HMGB2 (High mobility group box 2) in Chlorocebus sabaeus [A0A0D9S252]

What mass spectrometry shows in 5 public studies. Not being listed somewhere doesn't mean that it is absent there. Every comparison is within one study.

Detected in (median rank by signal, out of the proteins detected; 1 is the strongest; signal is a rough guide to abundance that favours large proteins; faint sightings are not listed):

- COS-7 cells | #660 of 7900 (1 study)
- Vero E6 cells (Chlorocebus sabaeus with Severe acute respiratory syndrome coronavirus 2) | #550 of 4300 (4 studies, 300 to 720)
- Vero E6 cells | #870 of 5100 (2 studies, 820 to 930)